**Protein changes between immature and in vivo matured single human oocytes**

Single human oocytes were compared by label-free mass spectrometry. One group was mature metaphase II oocytes that had matured in vivo after ovarian stimulation; the other was immature oocytes arrested at the germinal vesicle stage. Oocyte maturation happens without new transcription, so protein changes come from regulated translation of stored maternal mRNAs and from targeted protein degradation.

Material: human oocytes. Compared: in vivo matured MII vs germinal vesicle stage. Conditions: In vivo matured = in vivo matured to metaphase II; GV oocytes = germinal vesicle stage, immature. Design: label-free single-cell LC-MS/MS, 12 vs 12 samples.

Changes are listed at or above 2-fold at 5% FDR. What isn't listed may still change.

Of 2665 proteins tested, 12 were higher and 10 lower in “In vivo matured” than in “GV oocytes”.

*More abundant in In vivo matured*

| gene | fold change | replicates agreeing |
| --- | --- | --- |
| WEE2 | 12x | 11/12 |
| LIMA1 | 10x | 12/12 |
| DNMT1 | 8x | 11/12 |
| HPF1 | 6.5x | 11/12 |
| DPPA3 | 5.3x | 12/12 |
| TACC3 | 4.8x | 11/12 |
| ACTL8 | 3.8x | 12/12 |
| NUP133 | 3.1x | 11/12 |
| LAMB1 | 2.6x | 11/12 |
| MFN1 | 2.4x | 12/12 |

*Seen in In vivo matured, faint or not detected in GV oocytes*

| symbol | replicates detected |
| --- | --- |
| ACCSL | 11/12 |
| TRAFD1 | 11/12 |

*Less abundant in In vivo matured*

| gene name | fold change | replicates agreeing |
| --- | --- | --- |
| PDLIM2 | 6.9x | 12/12 |
| CEP250 | 5.3x | 10/12 |
| ZAR1L | 4.8x | 12/12 |
| RRBP1 | 4.5x | 12/12 |
| ZAR1 | 4.1x | 12/12 |
| ATP2B1 | 2.3x | 12/12 |
| SOD2 | 2.2x | 12/12 |
| PNLDC1 | 2.1x | 12/12 |

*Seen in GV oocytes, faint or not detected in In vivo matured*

| gene | replicates detected |
| --- | --- |
| CPEB1 | 11/12 |
| RBPMS2 | 12/12 |

Proteins translated during maturation rise in mature oocytes, including the meiotic kinase WEE2, TACC3, DNMT1 and DPPA3. The mRNA-regulating proteins ZAR1 and ZAR1L fall, and CPEB1 was not detected in mature oocytes, consistent with CPEB1 being degraded as meiosis resumes.